Homo sapiens EIF3F (Eukaryotic translation initiation factor 3 subunit F) [O00303] (entries 1 to 280 of 1121)

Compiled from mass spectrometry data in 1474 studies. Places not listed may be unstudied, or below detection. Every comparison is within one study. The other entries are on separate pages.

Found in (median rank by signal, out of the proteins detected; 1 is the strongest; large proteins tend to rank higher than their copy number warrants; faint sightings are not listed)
MFM223 and MDA-MB-231 cells	no. 190 of 6900 (1 study)
IMR-90 cells	no. 210 of 7500 (1 study)
lymphoma cell lines	no. 290 of 9100 (1 study)
Huh7 cells (Homo sapiens with Zika virus)	no. 130 of 1800 (1 study)
OV81.2 cells	no. 280 of 7200 (1 study)
Flp-In 293 cells	no. 290 of 7700 (1 study)
LN-18 cells	no. 170 of 2300 (1 study)
HCT-15 cells	no. 290 of 5900 (2 studies, 250 to 340)
BLM cells	no. 340 of 7700 (1 study)
organotypic epidermis	no. 320 of 6700 (1 study)
HEK293T cells (Homo sapiens with Severe acute respiratory syndrome coronavirus 2)	no. 290 of 5200 (1 study)
jejunal enteroids	no. 330 of 6700 (1 study)
Huh7 cells (Homo sapiens with Poliovirus)	no. 170 of 1800 (1 study)
SK-MEL-147 cells	no. 380 of 8000 (1 study)
MDA-MB-415 cells	no. 280 of 4000 (1 study)
HFFF-TERT fibroblasts (Homo sapiens with human cytomegalovirus)	no. 350 of 5800 (1 study)
HEK293A cells	no. 310 of 4400 (1 study)
SK-N-BE(2)-C cells	no. 320 of 4700 (1 study)
A431 cells	no. 370 of 6200 (4 studies, 250 to 460)
colon cancer cells	no. 380 of 6100 (1 study)
cultured adipocytes	no. 380 of 6000 (1 study)
bone marrow reticulocytes	no. 200 of 1700 (1 study)
1321N1 cells	no. 520 of 11000 (1 study)
Huh7 xenograft tumor (Homo sapiens with Mus musculus)	no. 330 of 4400 (1 study)
DU145 cells	no. 390 of 6200 (2 studies, 380 to 410)
EGI-1 cells	no. 390 of 5800 (1 study)
OPM-2 cells	no. 470 of 8100 (1 study)
RPE1 cells	no. 290 of 3000 (5 studies, 280 to 920)
fibroblasts (Homo sapiens with Human betaherpesvirus 5)	no. 440 of 6900 (1 study)
H4 neuroglioma cells	no. 320 of 3500 (1 study)
A1847 cells	no. 360 of 4400 (1 study)
MM6 cells	no. 420 of 5900 (1 study)
neural stem cells	no. 500 of 8400 (2 studies, 440 to 570)
HT-1080 cells	no. 390 of 5000 (5 studies, 300 to 570)
Huh7 cells (Homo sapiens with Dengue virus)	no. 240 of 1800 (1 study)
blastocyst	no. 420 of 5800 (1 study)
activated CD4+ T cells	no. 330 of 3400 (1 study)
HAP1 cells	no. 480 of 7000 (12 studies, middle half 400 to 750)
EOL-1 cells	no. 440 of 5900 (1 study)
U251 cells	no. 420 of 5400 (3 studies, 340 to 670)
HEK293 Flp-In cells	no. 530 of 8400 (1 study)
T-REx-293 cells	no. 490 of 7100 (2 studies, 430 to 540)
Ramos cells	no. 390 of 4500 (5 studies, 360 to 1300)
lung adenocarcinoma cells	no. 500 of 7100 (2 studies, 300 to 690)
KG-1 cells	no. 460 of 6000 (1 study)
PL-21 cells	no. 450 of 5700 (1 study)
LP-1 cells	no. 530 of 8100 (1 study)
SKM-1 cells	no. 460 of 6000 (1 study)
urothelial cells (Homo sapiens with BK polyomavirus)	no. 520 of 7500 (1 study)
bone marrow stromal stem cells	no. 370 of 3700 (1 study)
SD-1 cells	no. 460 of 5700 (1 study)
PLB-985 cells	no. 470 of 5900 (1 study)
MNT-1 cells	no. 460 of 5800 (2 studies, 340 to 590)
iPSC-derived dopaminergic neurons	no. 570 of 8800 (1 study)
olfactory neuroepithelial cells	no. 330 of 2900 (1 study)
H9 embryonic stem cells	no. 410 of 4600 (1 study)
LN-229 cells	no. 270 of 2000 (2 studies, 130 to 420)
SK-N-BE(2) cells	no. 500 of 6600 (2 studies, 260 to 740)
H4 cells	no. 440 of 5100 (1 study)
GAMG cells	no. 520 of 7000 (2 studies, 450 to 590)
HCC1937 cells	no. 400 of 4100 (1 study)
B-ALL cells	no. 270 of 1800 (1 study)
SCaBER cells	no. 460 of 5400 (1 study)
A549 cells (Homo sapiens with Influenza A virus)	no. 530 of 7100 (4 studies, 480 to 1500)
HEL92.1.7 cells	no. 480 of 5800 (1 study)
RS4;11 cells	no. 480 of 5800 (1 study)
induced pluripotent stem cells	no. 530 of 7000 (20 studies, middle half 420 to 850)
A549 cells (Homo sapiens with Influenza B virus)	no. 470 of 5300 (1 study)
OECM-1 cells	no. 520 of 6700 (1 study)
LS180 cells	no. 670 of 11000 (1 study)
MDA-MB-436 cells	no. 260 of 1600 (1 study)
adipose-derived stem cells	no. 360 of 3100 (1 study)
SaOS-2 cells	no. 480 of 5400 (2 studies, 430 to 520)
Kasumi-1 cells	no. 440 of 4500 (3 studies, 430 to 840)
Jurkat cells	no. 520 of 6200 (17 studies, middle half 400 to 640)
SET-2 cells	no. 500 of 5900 (1 study)
U-87 MG cells	no. 560 of 7400 (3 studies, 440 to 610)
UT-7 cells	no. 500 of 5900 (1 study)
tumor pericytes	no. 490 of 5600 (1 study)
OCI-AML5 cells	no. 500 of 5900 (1 study)
skin organoid epidermis	no. 560 of 7100 (1 study)
JeKo-1 cells	no. 500 of 5500 (1 study)
143B cells	no. 450 of 4500 (1 study)
urothelial cells	no. 580 of 7500 (1 study)
urothelial tumor cells	no. 410 of 3700 (1 study)
WPMY-1 cells	no. 370 of 3100 (1 study)
THP-1 cells (Homo sapiens with Semliki Forest virus)	no. 480 of 4900 (1 study)
MelJuSo cells	no. 480 of 5000 (2 studies, 470 to 500)
MV4-11 cells	no. 540 of 6300 (6 studies, 390 to 680)
iPSC-derived myoblasts	no. 520 of 5700 (1 study)
HEK293T cells	no. 490 of 5100 (48 studies, middle half 380 to 650)
HMEC-1 cells	no. 400 of 3300 (1 study)
SK-MEL-2 cells	no. 560 of 6600 (1 study)
A431/CCKBR cells	no. 410 of 3500 (1 study)
BJ-5ta cells	no. 560 of 6400 (1 study)
Panc-1 cells	no. 520 of 5600 (8 studies, middle half 420 to 640)
LUHMES cells	no. 480 of 4700 (2 studies, 470 to 500)
Mono-Mac-6 cells	no. 550 of 6000 (1 study)
jejunal mucosa	no. 570 of 6400 (1 study)
HMy2.C1R cells	no. 630 of 7700 (1 study)
HBEC3-KT cells	no. 490 of 4600 (1 study)
HL-60 cells	no. 490 of 4600 (6 studies, 220 to 810)
Ewing sarcoma cells	no. 620 of 7300 (1 study)
embryonic stem cells	no. 620 of 7200 (5 studies, 510 to 1800)
iPSC-derived cardiac cells	no. 600 of 6800 (1 study)
EA.hy926 cells	no. 650 of 7900 (2 studies, 400 to 900)
ACH-3P cells	no. 370 of 2600 (1 study)
HCT116 cells	no. 530 of 5300 (33 studies, middle half 460 to 730)
brain endothelial cells	no. 680 of 8500 (1 study)
NCI-H1975 cells	no. 550 of 5500 (2 studies, 340 to 750)
SIG-M5 cells	no. 560 of 5800 (1 study)
A375R cells	no. 560 of 5600 (1 study)
pluripotent stem cells	no. 560 of 5600 (1 study)
pancreatic stellate cells	no. 480 of 4200 (1 study)
cholangiocytes	no. 640 of 7500 (1 study)
A375 cells	no. 560 of 5600 (16 studies, middle half 520 to 630)
trophectoderm stem cells	no. 410 of 3000 (1 study)
triple-negative breast cancer cells	no. 360 of 2300 (1 study)
memory T cells	no. 560 of 5500 (1 study)
LS1034 cells	no. 670 of 7900 (1 study)
renal proximal tubular epithelial cells (Homo sapiens with BK polyomavirus)	no. 650 of 7500 (1 study)
glioma stem cells	no. 630 of 7000 (3 studies, 460 to 900)
trophectoderm-like cells	no. 700 of 8600 (1 study)
COR-L24 cells	no. 700 of 8500 (1 study)
T24 cells	no. 500 of 4400 (4 studies, 200 to 960)
NCI-H660 cells	no. 740 of 9500 (1 study)
SCC61 cells	no. 440 of 3300 (1 study)
MDA-MB-231-LM2 cells	no. 580 of 5600 (1 study)
MRC-5 cells (Homo sapiens with Simian adenovirus Y25 with Severe acute respiratory syndrome coronavirus 2)	no. 590 of 5900 (1 study)
Expi293F cells	no. 450 of 3400 (1 study)
AC16 cells	no. 630 of 6500 (2 studies, 610 to 640)
SW1463 cells	no. 720 of 8600 (1 study)
NB4 cells	no. 550 of 4900 (2 studies, 540 to 550)
KG-1a cells	no. 600 of 6000 (1 study)
induced regulatory T cells	no. 460 of 3500 (1 study)
HFF-1 cells (Homo sapiens with Monkeypox virus)	no. 430 of 3000 (1 study)
HFFF2 cells (Homo sapiens with Human betaherpesvirus 5)	no. 650 of 6800 (1 study)
renal proximal tubular epithelial cells	no. 690 of 7500 (1 study)
HEK293 cells	no. 580 of 5400 (53 studies, middle half 470 to 780)
UM-UC-3 cells	no. 510 of 4100 (2 studies, 450 to 570)
OVCAR-8 cells	no. 620 of 6000 (3 studies, 340 to 1100)
SUP-T1 cells	no. 410 of 2700 (2 studies, 360 to 470)
ES-2 cells	no. 550 of 4800 (1 study)
hESC-derived organoids	no. 680 of 7200 (1 study)
A549 cells (Homo sapiens with Human adenovirus C serotype 5)	no. 600 of 5600 (1 study)
iPSC-derived podocytes	no. 470 of 3400 (1 study)
fibroblasts	no. 610 of 5700 (6 studies, 450 to 1300)
SUM159PT cells	no. 600 of 5600 (6 studies, 240 to 940)
cardiac endothelial cells	no. 740 of 8400 (1 study)
hematopoietic stem cells	no. 480 of 3500 (1 study)
T-ALL cells	no. 700 of 7500 (1 study)
ML-2 cells	no. 620 of 5800 (1 study)
HFF-1 cells (Homo sapiens with Human betaherpesvirus 5)	no. 580 of 5100 (1 study)
urothelial tumoroids	no. 500 of 3800 (1 study)
SeAx cells	no. 480 of 3500 (1 study)
QBI-293 cells	no. 680 of 7000 (1 study)
N/TERT keratinocytes	no. 560 of 4700 (1 study)
TIG-3 cells	no. 680 of 6700 (1 study)
vertebra	no. 630 of 5700 (1 study)
U2OS cells	no. 580 of 4800 (20 studies, middle half 440 to 880)
HPB-ALL cells	no. 470 of 3200 (1 study)
SCC13 cells	no. 550 of 4400 (1 study)
VM-Cub-1 cells	no. 410 of 2400 (1 study)
iPSC-derived cardiomyocyte differentiation culture	no. 550 of 4400 (1 study)
HUVEC	no. 670 of 6300 (6 studies, 630 to 1500)
A2780 cells	no. 660 of 6100 (4 studies, 460 to 820)
cultured cancer cells	no. 770 of 8300 (1 study)
intrahepatic cholangiocarcinoma cell lines	no. 440 of 2700 (1 study)
HPNE cells	no. 600 of 4900 (1 study)
placenta barrier model	no. 710 of 7000 (1 study)
DLD-1 cells	no. 530 of 3800 (9 studies, middle half 500 to 570)
SKOV3-IP1 cells	no. 680 of 6300 (1 study)
SQ20B cells	no. 490 of 3200 (1 study)
A549-ACE2 cells (Homo sapiens with Severe acute respiratory syndrome coronavirus 2)	no. 650 of 5700 (3 studies, 250 to 1900)
AML cells	no. 660 of 5800 (4 studies, 330 to 1000)
SCC-25 cells	no. 500 of 3300 (1 study)
Burkitt lymphoma tumor	no. 610 of 4900 (1 study)
naive T cells	no. 640 of 5400 (1 study)
JHOC-5 cells	no. 720 of 6900 (2 studies, 720 to 730)
trophoblast stem cells	no. 630 of 5200 (2 studies, 580 to 690)
SK-N-BE(2) cells (Homo sapiens with Human alphaherpesvirus 3)	no. 660 of 5600 (1 study)
HK-2 cells	no. 600 of 4600 (2 studies, 460 to 730)
SW620 cells	no. 620 of 5000 (6 studies, 500 to 900)
leukemic stem/progenitor cells	no. 780 of 7800 (1 study)
Huh1 cells	no. 680 of 5900 (2 studies, 370 to 980)
A549 cells	no. 700 of 6200 (31 studies, middle half 510 to 850)
OE19 cells	no. 510 of 3200 (1 study)
ME-1 cells	no. 680 of 5800 (1 study)
PC-3 cells	no. 680 of 5800 (10 studies, middle half 530 to 790)
SW480 cells	no. 720 of 6500 (9 studies, middle half 510 to 860)
kidney endothelial cells	no. 830 of 8500 (1 study)
epidermis of skin equivalent	no. 540 of 3700 (1 study)
telencephalic organoids	no. 690 of 5900 (1 study)
SNU-423 cells	no. 730 of 6600 (1 study)
prostate cancer cells	no. 760 of 7100 (3 studies, 640 to 1100)
MDA-MB-231 cells	no. 580 of 4200 (39 studies, middle half 470 to 800)
MOLM-13 cells	no. 630 of 4800 (4 studies, 300 to 1100)
BEAS-2B cells	no. 650 of 5100 (2 studies, 420 to 880)
liver endothelial cells	no. 840 of 8400 (1 study)
LPS141 cells	no. 740 of 6600 (1 study)
internal thoracic artery endothelial cells	no. 500 of 3000 (1 study)
LOUCY cells	no. 550 of 3600 (1 study)
A549-ACE2 cells (Homo sapiens with Severe acute respiratory syndrome-related coronavirus)	no. 690 of 5700 (1 study)
T2 cells	no. 630 of 4700 (1 study)
293T cells	no. 670 of 5400 (2 studies, 510 to 840)
HFF-1 cells	no. 630 of 4700 (4 studies, 470 to 700)
A549 cells (Homo sapiens with Simian adenovirus Y25 with Severe acute respiratory syndrome coronavirus 2)	no. 740 of 6400 (1 study)
LNCaP cells	no. 650 of 5000 (8 studies, middle half 540 to 760)
Caki-1 cells	no. 430 of 2200 (3 studies, 330 to 670)
mobilized peripheral blood CD34+ cells	no. 840 of 8300 (1 study)
PSN1 cells	no. 870 of 8900 (1 study)
EBC-1 cells	no. 650 of 5000 (2 studies, 420 to 880)
786-O cells	no. 400 of 1900 (2 studies, 260 to 540)
NIH:OVCAR-3 cells	no. 650 of 4900 (1 study)
lung endothelial cells	no. 860 of 8500 (1 study)
CCRF-CEM cells	no. 560 of 3600 (1 study)
KARPAS-45 cells	no. 540 of 3400 (1 study)
HUVEC-CS cells	no. 720 of 5900 (1 study)
NB1 cells	no. 850 of 8300 (2 studies, 720 to 980)
epidermal keratinocytes	no. 470 of 2600 (2 studies, 380 to 560)
Huh7 cells	no. 770 of 6900 (13 studies, middle half 650 to 840)
PEER cells	no. 540 of 3400 (1 study)
BxPC-3 cells	no. 540 of 3300 (3 studies, 540 to 930)
ALL-SIL cells	no. 540 of 3300 (1 study)
K562 cells	no. 720 of 5900 (24 studies, middle half 490 to 1000)
293T cells (Homo sapiens with Severe acute respiratory syndrome coronavirus 2)	no. 820 of 7600 (1 study)
WM239A cells	no. 800 of 7200 (1 study)
HEL cells	no. 700 of 5500 (1 study)
NCI-H1650 cells	no. 550 of 3300 (1 study)
colorectal cancer organoids	no. 750 of 6200 (3 studies, 620 to 1800)
NT2 cells	no. 740 of 6100 (2 studies, 690 to 800)
esophageal epithelium	no. 480 of 2500 (1 study)
synovial fibroblasts	no. 440 of 2200 (3 studies, 250 to 780)
iPSC-derived midbrain progenitor cells	no. 780 of 6700 (1 study)
MOLT-16 cells	no. 550 of 3400 (1 study)
C-33 A cells	no. 350 of 1400 (1 study)
podocytes	no. 470 of 2400 (1 study)
reticulocytes	no. 330 of 1200 (1 study)
P12-ICHIKAWA cells	no. 560 of 3300 (1 study)
HT-29 cells	no. 810 of 7100 (6 studies, 450 to 1800)
peripheral blood leukemia cells	no. 730 of 5600 (3 studies, 670 to 860)
ACHN cells	no. 570 of 3400 (1 study)
MIA PaCa-2 cells	no. 690 of 5100 (13 studies, middle half 630 to 790)
transplanted colon organoids	no. 660 of 4700 (1 study)
A673 cells	no. 750 of 5900 (2 studies, 560 to 940)
blood outgrowth endothelial cells	no. 890 of 8300 (1 study)
keratinocytes	no. 630 of 4200 (5 studies, 510 to 980)
bronchial epithelial cells (Homo sapiens with Severe acute respiratory syndrome-related coronavirus)	no. 720 of 5400 (1 study)
WM-266-4 cells	no. 490 of 2500 (1 study)
circulating osteoprogenitor cells	no. 520 of 2900 (1 study)
SU.86.86 cells	no. 880 of 7900 (1 study)
naive pluripotent stem cells	no. 650 of 4300 (1 study)
KM12 cells	no. 730 of 5500 (2 studies, 420 to 1000)
stem cell-derived islets	no. 680 of 4700 (1 study)
RKO cells	no. 720 of 5200 (9 studies, middle half 550 to 1100)
UMRC-2 cells	no. 490 of 2400 (1 study)
OVSAHO cells	no. 700 of 5000 (1 study)
LS174T cells	no. 690 of 4700 (2 studies, 520 to 850)
intestinal epithelial cell monolayers	no. 740 of 5500 (1 study)
cancer-associated fibroblasts	no. 820 of 6700 (2 studies, 780 to 860)
KM12C cells	no. 820 of 6800 (1 study)
U937 cells	no. 740 of 5400 (6 studies, 530 to 1500)
NCI-H929 cells	no. 930 of 8500 (1 study)
MUTZ-3 cells	no. 650 of 4200 (1 study)
exocrine pancreas	no. 770 of 5800 (2 studies, 690 to 840)
OCI-AML3 cells	no. 660 of 4300 (3 studies, 510 to 880)
A549-ACE2 cells	no. 760 of 5700 (3 studies, 260 to 1900)
imBMEP-A cells	no. 600 of 3500 (1 study)
Panc 10.05 cells	no. 750 of 5500 (1 study)
SH-SY5Y cells	no. 850 of 7100 (16 studies, middle half 580 to 1200)
stratum corneum	no. 600 of 3500 (1 study)
pelvis	no. 750 of 5400 (1 study)
NCI-H2030 cells	no. 760 of 5600 (2 studies, 580 to 950)
H1299 cells	no. 870 of 7300 (3 studies, 600 to 1300)
T cells	no. 590 of 3300 (6 studies, 360 to 1400)
T47D cells	no. 670 of 4300 (8 studies, middle half 530 to 830)
peripheral blood AML blasts	no. 770 of 5500 (1 study)
bronchial epithelial cells (Homo sapiens with Severe acute respiratory syndrome coronavirus 2)	no. 760 of 5400 (1 study)
neural progenitor cells	no. 650 of 4000 (6 studies, 450 to 1200)
fibroblasts (Homo sapiens with human cytomegalovirus)	no. 840 of 6600 (1 study)